Title: LOC100526979, 60S ribosomal protein L36 in Glycine max

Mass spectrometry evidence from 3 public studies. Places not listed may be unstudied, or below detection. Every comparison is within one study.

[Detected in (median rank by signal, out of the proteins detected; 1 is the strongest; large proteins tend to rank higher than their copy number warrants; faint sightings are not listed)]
root [no. 1200 of 5500 (1 study)]
tofu [no. 630 of 1300 (1 study)]
radicle [no. 1000 of 3100 (1 study)]